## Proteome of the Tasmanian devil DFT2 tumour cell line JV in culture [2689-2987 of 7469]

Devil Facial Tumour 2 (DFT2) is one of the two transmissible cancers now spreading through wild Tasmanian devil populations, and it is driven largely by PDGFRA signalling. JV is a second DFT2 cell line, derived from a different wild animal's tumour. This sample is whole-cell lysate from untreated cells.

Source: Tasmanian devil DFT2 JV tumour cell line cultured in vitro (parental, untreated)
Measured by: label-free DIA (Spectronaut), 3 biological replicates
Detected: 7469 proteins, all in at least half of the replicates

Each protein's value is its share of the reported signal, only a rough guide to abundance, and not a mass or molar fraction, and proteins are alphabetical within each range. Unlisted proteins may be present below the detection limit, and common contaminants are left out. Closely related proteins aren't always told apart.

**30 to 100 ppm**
Gene	Accession	Protein
A0A7N4NPP8	A0A7N4NPP8	Lymphocyte specific protein 1
A0A7N4PUP3	A0A7N4PUP3	N-acetylglucosamine kinase
A0A7N4PY32	A0A7N4PY32	Slingshot protein phosphatase 3
ABHD16A	A0A7N4V1W3	Abhydrolase domain containing 16A, phospholipase
ACAD8	A0A7N4P8D7	Acyl-CoA dehydrogenase family member 8
ACBD4	G3WB61	Acyl-CoA binding domain containing 4
ACOT13	A0A7N4PTR7	Acyl-CoA thioesterase 13
ADAP1	A0A7N4NS18	ArfGAP with dual PH domains 1
ADGRE5	A0A7N4V0I4	Adhesion G protein-coupled receptor E5
AFAP1L2	G3WK27	Actin filament associated protein 1 like 2
AGPAT3	G3W425	Phospholipid/glycerol acyltransferase domain-containing protein
AKAP8L	A0A7N4PVD6	A-kinase anchoring protein 8 like
ALDH1L2	G3W3G4	10-formyltetrahydrofolate dehydrogenase
ALG5	G3VNR5	dolichyl-phosphate beta-glucosyltransferase
ALG9	G3WKF0	Mannosyltransferase
AMDHD2	A0A7N4PE52	N-acetylglucosamine-6-phosphate deacetylase
ANK3	A0A7N4PJG2	Ankyrin 3
AP1S1	A0A7N4NXP2	Adaptor related protein complex 1 subunit sigma 1
AQR	G3WX69	RNA helicase aquarius
ARHGEF10	G3WZJ1	Rho guanine nucleotide exchange factor 10
ARHGEF18	A0A7N4NJ32	Rho guanine nucleotide exchange factor 18
ARID1A	G3WJS9	AT-rich interaction domain 1A
ARMC1	G3WS13	Armadillo repeat-containing protein 1
ARPIN	A0A7N4NV08	Arpin
ARRB2	G3VAC5	Arrestin beta 2
ASCC1	G3VW23	Activating signal cointegrator 1 complex subunit 1
ASPSCR1	G3VYQ5	ASPSCR1 tether for SLC2A4, UBX domain containing
ASXL2	G3WFB2	ASXL transcriptional regulator 2
ATG4C	A0A7N4P8Y1	Cysteine protease
ATL2	G3WXD8	Atlastin GTPase 2
ATP5PF	G3WBY3	ATP synthase-coupling factor 6, mitochondrial
ATP6V0D2	G3VDK7	V-type proton ATPase subunit
ATP6V1D	A0A7N4NGG2	V-type proton ATPase subunit D
ATR	G3WTE6	Serine/threonine-protein kinase ATR
BABAM2	A0A7N4NKK1	BRISC and BRCA1-A complex member 2
BCL2L13	A0A7N4UYG5	BCL2 like 13
BCLAF1	A0A7N4P3U0	BCL2 associated transcription factor 1
BID	G3W5W1	BH3-interacting domain death agonist
BMS1	G3VRJ7	Bms1-type G domain-containing protein
BRD3	G3WKL1	Bromodomain containing 3
CAB39	G3VQU1	Calcium binding protein 39
CACNA2D1	G3WGR8	Calcium voltage-gated channel auxiliary subunit alpha2delta 1
CBL	A0A7N4NNJ0	E3 ubiquitin-protein ligase CBL
CCDC22	A0A7N4UZU4	Coiled-coil domain-containing protein 22
CCDC25	G3X265	Coiled-coil domain-containing protein 25
CCND1	A0A7N4NQF7	Cyclin D1
CDK7	A0A7N4PWF9	Cyclin-dependent kinase 7
CDKN2C	A0A7N4PHA6	Cyclin dependent kinase inhibitor 2C
CDS2	G3WCB3	Phosphatidate cytidylyltransferase
CFDP1	A0A7N4V362	Craniofacial development protein 1
CHD1	G3W8F3	DNA helicase
CLN8	G3WZ61	CLN8 transmembrane ER and ERGIC protein
CMTR1	A0A7N4NYM1	Cap-specific mRNA (nucleoside-2'-O-)-methyltransferase 1
CNOT9	G3WT86	CCR4-NOT transcription complex subunit 9
CNPY3	A0A7N4V3T6	Canopy FGF signaling regulator 3
COA3	A0A7N4NSI7	Cytochrome c oxidase assembly factor 3
COMMD9	G3WIT1	COMM domain containing 9
COQ6	G3VLC7	Ubiquinone biosynthesis monooxygenase COQ6, mitochondrial
CPPED1	A0A7N4NU85	Serine/threonine-protein phosphatase CPPED1
CPSF4	G3WDI8	Cleavage and polyadenylation specificity factor subunit 4
CRAT	A0A7N4NK82	Carnitine O-acetyltransferase
CREB5	G3WG28	Cyclic AMP-responsive element-binding protein 5
CREBBP	G3WLJ1	histone acetyltransferase
CREG1	A0A7N4NLG4	Cellular repressor of E1A stimulated genes 1
CSNK1D	A0A7N4NKU7	Protein kinase domain-containing protein
CTHRC1	G3VU73	Collagen triple helix repeat containing 1
CTR9	G3VBS1	CTR9 homolog, Paf1/RNA polymerase II complex component
CWC22	G3WVT8	CWC22 spliceosome associated protein homolog
CYP51A1	A0A7N4PE51	Cytochrome P450 family 51 subfamily A member 1
CYRIA	A0A7N4NQ94	CYFIP related Rac1 interactor A
DARS2	A0A7N4PNB3	Aspartyl-tRNA synthetase 2, mitochondrial
DBR1	G3VX73	Debranching RNA lariats 1
DCTN6	G3WE28	Dynactin subunit 6
DENND10	G3WPB2	UDENN domain-containing protein
DERL2	G3VIW6	Derlin
DESI1	A0A7N4PVE9	Desumoylating isopeptidase 1
DHODH	A0A7N4V203	Dihydroorotate dehydrogenase (quinone), mitochondrial
DHTKD1	G3W346	Dehydrogenase E1 and transketolase domain containing 1
DHX33	G3VIW7	RNA helicase
DIP2B	G3VU77	Disco interacting protein 2 homolog B
DMD	A0A7N4V7R0	Dystrophin
DNAJC11	G3W1W3	DnaJ heat shock protein family (Hsp40) member C11
DOCK5	G3VGI3	Dedicator of cytokinesis 5
DYNLT3	A0A7N4UZL1	Dynein light chain Tctex-type 3
EGLN1	A0A7N4P611	Egl-9 family hypoxia inducible factor 1
EIF2B4	G3WKD5	Eukaryotic translation initiation factor 2B subunit delta
ENSA	A0A7N4P6Y3	Endosulfine alpha
ENTPD2	G3W8C0	Ectonucleoside triphosphate diphosphohydrolase 2
ERBIN	A0A7N4P7U2	Erbb2 interacting protein
EXOC4	G3X185	Exocyst complex component Sec8
EXOC6B	G3WBG3	Exocyst complex component
EXOSC10	G3WKH7	Exosome component 10
FAF1	G3WCB2	Fas associated factor 1
FAM151B	G3WWY5	FYVE-type domain-containing protein
FAM3A	A0A7N4P296	FAM3 metabolism regulating signaling molecule A
FHIP2A	G3W936	FHF complex subunit HOOK interacting protein 2A
FLRT3	A0A7N4V6C8	Fibronectin leucine rich transmembrane protein 3
FMNL3	G3W6H6	Formin like 3
FNDC3B	G3VWS5	Fibronectin type III domain containing 3B
FRG1	G3VUB6	FSHD region gene 1
FTSJ3	G3WIR8	pre-rRNA processing protein FTSJ3
G3VA81	G3VA81	LIM zinc-binding domain-containing protein
G3WL18	G3WL18	protein disulfide-isomerase
GAB1	G3W577	GRB2 associated binding protein 1
GABARAPL1	A0A7N4NX16	GABA type A receptor associated protein like 1
GABPA	A0A7N4V375	GA binding protein transcription factor subunit alpha
GALNT1	G3WXZ3	Polypeptide N-acetylgalactosaminyltransferase
GBF1	G3X3M7	Golgi brefeldin A resistant guanine nucleotide exchange factor 1
GCLC	G3WWG0	Glutamate--cysteine ligase
GGA2	G3VWV2	Golgi associated, gamma adaptin ear containing, ARF binding protein 2
GIT1	A0A7N4NY86	GIT ArfGAP 1
GLB1L	G3WK76	Glycoside hydrolase 35 catalytic domain-containing protein
GLRX5	G3W2G8	Glutaredoxin 5
GLT8D1	G3VUZ0	Glycosyltransferase 8 domain containing 1
GNE	A0A7N4PKP6	Glucosamine (UDP-N-acetyl)-2-epimerase/N-acetylmannosamine kinase
GNL3L	A0A7N4V2K6	CP-type G domain-containing protein
GOLGB1	A0A7N4NZR8	Golgin B1
GPAT3	G3VZS8	Glycerol-3-phosphate acyltransferase 3
GPHN	A0A7N4P4J7	Gephyrin
GRAMD2B	A0A7N4PBW9	GRAM domain containing 2B
GRWD1	G3VZ90	Glutamate rich WD repeat containing 1
GSS	G3X0R1	Glutathione synthetase
GTF2A1	G3VCP5	General transcription factor IIA subunit 1
GTPBP1	G3WT57	GTP binding protein 1
GYG1	G3VIF0	Glycogenin 1
GYPC	A0A7N4PMS5	Neurexin/syndecan/glycophorin C domain-containing protein
GYS2	G3WS78	Glycogen [starch] synthase
H6PD	A0A7N4NIP5	Hexose-6-phosphate dehydrogenase/glucose 1-dehydrogenase
HECTD1	G3WIP8	E3 ubiquitin-protein ligase
HGSNAT	G3X2X7	DUF5009 domain-containing protein
HMGN3	G3WCY8	High mobility group nucleosomal binding domain 3
HSPB1	A0A7N4NXF4	Heat shock protein beta-1
IDI1	A0A7N4NKD8	isopentenyl-diphosphate Delta-isomerase
IL1RAP	A0A7N4UYE3	Interleukin 1 receptor accessory protein
IMP3	G3VVD1	IMP U3 small nucleolar ribonucleoprotein 3
IMPDH	G3WXU5	Inosine-5'-monophosphate dehydrogenase
INF2	G3WBB9	Inverted formin 2
INPP1	A0A7N4UYJ6	Inositol polyphosphate-1-phosphatase
ITGA9	A0A7N4PPD3	Integrin alpha-2 domain-containing protein
KATNA1	G3WY86	Katanin p60 ATPase-containing subunit A1
KDM1A	A0A7N4NK81	Lysine-specific histone demethylase
KIAA2013	A0A7N4UZR9	KIAA2013
KIF20B	G3WKT3	Kinesin family member 20B
KYAT1	G3X3N3	Kynurenine aminotransferase 1
LIG1	G3VVY6	DNA ligase
LIMS2	A0A7N4V0W5	LIM and senescent cell antigen-like-containing domain protein
LLPH	A0A7N4PX09	Protein LLP homolog
LOC100923157	A0A7N4P822	Ribosomal protein S6 kinase
LOC100928328	A0A7N4NU09	Family with sequence similarity 122B
LOC100935108	G3VZI7	Acyl-CoA dehydrogenase family member 11
LOC105750336	A0A7N4P1X2	COMM domain-containing protein 5
LSM1	A0A7N4UYC8	U6 snRNA-associated Sm-like protein LSm1
MAD2L1	G3W308	Mitotic arrest deficient 2 like 1
MAP1LC3B	A0A7N4V1K7	Microtubule associated protein 1 light chain 3 beta
MAPRE2	G3W6C7	Uncharacterized protein
MAVS	G3WKW0	Caspase recruitment domain-containing protein
MCCC1	A0A7N4PY10	Methylcrotonyl-CoA carboxylase subunit 1
MED23	A0A7N4V653	Mediator of RNA polymerase II transcription subunit 23
METTL13	G3WY80	Methyltransferase 13, eEF1A lysine and N-terminal methyltransferase
MICU1	A0A7N4NPL3	Mitochondrial calcium uptake 1
MIX23	A0A7N4NTU7	Protein MIX23
MORF4L1	A0A7N4PZC8	MRG domain-containing protein
MRM3	G3WDU4	Mitochondrial rRNA methyltransferase 3
MRPS17	A0A7N4PB44	Mitochondrial ribosomal protein S17
MRPS18A	A0A7N4UXE2	Mitochondrial ribosomal protein S18A
MRPS2	G3X268	Mitochondrial ribosomal protein S2
MRPS27	A0A7N4NU88	Mitochondrial ribosomal protein S27
MRPS5	A0A7N4PX94	S5 DRBM domain-containing protein
MRPS7	G3X290	Mitochondrial ribosomal protein S7
MTARC1	A0A7N4NFX7	Mitochondrial amidoxime reducing component 1
MTMR2	G3WI63	Phosphatidylinositol-3,5-bisphosphate 3-phosphatase
MTOR	A0A7N4PQE2	Serine/threonine-protein kinase mTOR
NAAA	A0A7N4NMA3	ceramidase
NAGLU	A0A7N4P103	N-acetyl-alpha-glucosaminidase
NCAPG	G3WU03	Non-SMC condensin I complex subunit G
ND4	J9RRN5	NADH-ubiquinone oxidoreductase chain 4
NDUFAB1	G3W5X1	Acyl carrier protein
NELFB	G3VZH1	Negative elongation factor complex member B
NEMF	A0A7N4PQ23	Nuclear export mediator factor
NFIX	G3WNJ2	Nuclear factor 1
NIP7	A0A7N4PMR6	60S ribosome subunit biogenesis protein NIP7 homolog
NKRF	G3VXQ1	NFKB repressing factor
NOSIP	A0A7N4V568	Nitric oxide synthase-interacting protein
NRBP2	G3VYL9	Nuclear receptor binding protein 2
OGA	G3W288	O-GlcNAcase
OS9	G3W4I2	Endoplasmic reticulum lectin
OXSR1	G3WDH0	non-specific serine/threonine protein kinase
P2RY11	G3W5T9	Uncharacterized protein
PALLD	A0A7N4V2W2	Palladin, cytoskeletal associated protein
PAPOLA	A0A7N4NL46	Poly(A) polymerase
PARG	G3VT35	poly(ADP-ribose) glycohydrolase
PDS5A	G3VV58	PDS5 cohesin associated factor A
PEX11B	G3X2U3	Peroxisomal biogenesis factor 11 beta
PEX6	G3WDX7	Peroxisomal biogenesis factor 6
PFDN4	A0A7N4NNE9	Prefoldin subunit 4
PHF5A	A0A7N4PRG0	PHD finger protein 5A
PHF6	A0A7N4V5M7	PHD finger protein 6
PHLDA2	G3VR32	PH domain-containing protein
PI4KA	G3VIA2	1-phosphatidylinositol 4-kinase
PIEZO2	G3WN06	Piezo-type mechanosensitive ion channel component
PIGK	G3VQR1	GPI-anchor transamidase
PIP4K2B	A0A7N4NGU2	Phosphatidylinositol-5-phosphate 4-kinase type 2 beta
PLCB3	G3VQM9	1-phosphatidylinositol 4,5-bisphosphate phosphodiesterase
POLA1	A0A7N4NSE6	DNA polymerase
POLR2I	A0A7N4NT27	DNA-directed RNA polymerase M/15kDa subunit domain-containing protein
POLR2L	A0A7N4NFH7	DNA-directed RNA polymerases I, II, and III subunit RPABC5
PPFIA1	A0A7N4V777	PTPRF interacting protein alpha 1
PPOX	A0A7N4NH69	Protoporphyrinogen oxidase
PPP1CC	G3WK06	Serine/threonine-protein phosphatase
PPP1R9B	A0A7N4P447	Protein phosphatase 1 regulatory subunit 9B
PPP2R5E	A0A7N4PFJ4	Serine/threonine-protein phosphatase 2A 56 kDa regulatory subunit
PRPF31	G3W4Z8	U4/U6 small nuclear ribonucleoprotein Prp31
PRRC2B	A0A7N4V4I8	Proline rich coiled-coil 2B
PSEN1	A0A7N4UZC4	Presenilin
PTP4A2	A0A7N4P3A8	Protein tyrosine phosphatase 4A2
PTPN12	G3WUT2	protein-tyrosine-phosphatase
PTPN13	G3W365	Uncharacterized protein
PWP2	G3WBV9	Small-subunit processome Utp12 domain-containing protein
RAB5B	A0A7N4NXW0	RAB5B, member RAS oncogene family
RABEP2	G3WGC5	Rabaptin, RAB GTPase binding effector protein 2
RAP1GDS1	G3WE03	Rap1 GTPase-GDP dissociation stimulator 1
RBBP7	G3VF23	RB binding protein 7, chromatin remodeling factor
RBM22	G3WZQ9	Pre-mRNA-splicing factor RBM22
RBM5	G3X1K2	RNA binding motif protein 5
REL	G3WND2	REL proto-oncogene, NF-kB subunit
ROCK1	G3WNF9	Rho-associated protein kinase
RPRD1B	G3X1P7	Regulation of nuclear pre-mRNA domain-containing protein
RRS1	A0A7N4V6J6	Ribosome biogenesis regulatory protein
RWDD4	G3WEZ1	RWD domain containing 4
SAMD1	A0A7N4V3D1	SAM domain-containing protein
SAMD4B	A0A7N4PLF6	Sterile alpha motif domain containing 4B
SCAF4	G3VF19	SR-related CTD associated factor 4
SCLY	G3VRN4	Aminotransferase class V domain-containing protein
SCYL1	G3VVH7	SCY1 like pseudokinase 1
SEC16A	A0A7N4PYB2	Protein transport protein sec16
SEH1L	G3WEA8	SEH1 like nucleoporin
SEL1L	G3VJ79	SEL1L adaptor subunit of ERAD E3 ubiquitin ligase
SF3B5	A0A7N4NVY5	Splicing factor 3B subunit 5
SF3B6	G3VVJ9	Splicing factor 3b subunit 6
SFT2D2	A0A7N4NP46	Vesicle transport protein
SKIC2	G3W4M7	Ski2 like RNA helicase
SLC12A9	A0A7N4V1X4	Solute carrier family 12 member 9
SLC25A40	A0A7N4PYP4	Mitochondrial glutathione transporter SLC25A40
SLC25A51	A0A7N4P3U4	Solute carrier family 25 member 51
SLC44A1	A0A7N4P866	Choline transporter-like protein
SMPD1	G3VUX4	Sphingomyelin phosphodiesterase
SNF8	G3WLY6	Vacuolar-sorting protein SNF8
SORCS2	A0A7N4NQ44	Sortilin related VPS10 domain containing receptor 2
SPAG7	G3VUS0	Sperm-associated antigen 7
SREK1	G3VLD4	Splicing regulatory glutamic acid and lysine rich protein 1
SRP19	A0A7N4P2Q6	Signal recognition particle 19 kDa protein
STAG1	G3VGT8	Cohesin subunit SA
STAM	A0A7N4NRN6	Signal transducing adaptor molecule
STAT1	G3WWX6	Signal transducer and activator of transcription
STAT3	G3WPV2	Signal transducer and activator of transcription
STRIP1	A0A7N4V4M8	Striatin interacting protein 1
STX8	A0A7N4NR24	Syntaxin 8
SUGP1	G3WGC4	SURP and G-patch domain containing 1
TAB1	G3WNZ9	TGF-beta activated kinase 1 (MAP3K7) binding protein 1
TBC1D15	A0A7N4PMI6	TBC1 domain family member 15
TBC1D17	A0A7N4P742	TBC1 domain family member 17
TBC1D22A	G3W4W3	Rab-GAP TBC domain-containing protein
TBL1XR1	G3VTP6	TBL1X/Y related 1
TCOF1	G3X0E3	LisH domain-containing protein
TGFBR2	A0A7N4PQI9	TGF-beta receptor type-2
THG1L	G3WWW9	Probable tRNA(His) guanylyltransferase
TIMM8B	A0A7N4PG03	Mitochondrial import inner membrane translocase subunit
TLE1	A0A7N4P263	TLE family member 1, transcriptional corepressor
TMEM165	G3VVR0	GDT1 family protein
TMEM209	A0A7N4P1V3	Transmembrane protein 209
TMEM87A	G3VV87	Transmembrane protein 87A
TNC	A0A7N4NXP8	Tenascin C
TNPO3	G3VXH3	Transportin 3
TOP3B	G3W4B0	DNA topoisomerase
TPM2	A0A7N4V1K5	Tropomyosin 2
TPP1	G3W6M3	Tripeptidyl-peptidase 1
TPRG1L	A0A7N4PND4	HSac2 domain-containing protein
TPRKB	A0A7N4P0C9	EKC/KEOPS complex subunit TPRKB
TSPAN3	G3WJG9	Tetraspanin 3
TTYH2	G3W0G2	Protein tweety homolog
TTYH3	G3W8I2	Protein tweety homolog
TXN2	G3VC47	Thioredoxin domain-containing protein
UBE2A	A0A7N4PN18	Ubiquitin conjugating enzyme E2 A
UBE2D4	A0A7N4V1G8	Ubiquitin conjugating enzyme E2 D4 (putative)
UBE4A	A0A7N4NLX9	Ubiquitin conjugation factor E4
UBQLN4	G3WJE7	Ubiquilin 4
UNC45A	A0A7N4PNJ7	Unc-45 myosin chaperone A
USP8	G3WFD6	Ubiquitin specific peptidase 8
UTP6	A0A7N4UX07	UTP6 small subunit processome component
VLDLR	G3VDK4	Very low density lipoprotein receptor
VPS41	A0A7N4PRI6	Vacuolar protein sorting-associated protein 41 homolog
VTI1B	G3WFG4	Vesicle transport through interaction with t-SNAREs 1B
WASL	A0A7N4PI49	WASP like actin nucleation promoting factor
WDR36	G3VLY0	Uncharacterized protein
WIZ	A0A7N4V3R3	C2H2-type domain-containing protein
YAP1	A0A7N4PER8	Yes1 associated transcriptional regulator
YARS2	G3VPN2	Tyrosine--tRNA ligase
YIPF4	G3VB38	Protein YIPF
ZC3H7B	G3W3J6	Zinc finger CCCH-type containing 7B